Bos taurus ATOX1 (Copper transport protein ATOX1)

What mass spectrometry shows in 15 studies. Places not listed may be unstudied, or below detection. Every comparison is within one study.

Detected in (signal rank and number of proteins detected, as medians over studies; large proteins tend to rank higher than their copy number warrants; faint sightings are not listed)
• anterior pituitary: rank 370 of 3800 (1 study)
• vitreous humor: rank 260 of 1200 (1 study)
• corpus luteum: rank 360 of 1700 (1 study)
• rumen wall: rank 210 of 560 (1 study)
• endometrial epithelial cells: rank 430 of 1700 (1 study)
• blastocyst: rank 520 of 2300 (1 study)
• liver: rank 360 of 720 (1 study)
• oocytes: rank 390 of 700 (2 studies, 310 to 470)
• cerebral cortex: rank 770 of 1200 (1 study)
• cumulus cells: rank 1200 of 2100 (1 study)
• arcuate nucleus: rank 1700 of 4300 (1 study)
• rumen epithelium: rank 1800 of 3000 (1 study)
• granulosa cells: rank 2600 of 4100 (1 study)

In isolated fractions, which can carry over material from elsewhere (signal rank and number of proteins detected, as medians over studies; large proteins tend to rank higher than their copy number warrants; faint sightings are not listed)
• lens cortex, soluble fraction: rank 180 of 710 (1 study)
• uterine fluid, extracellular vesicles: rank 470 of 2100 (1 study)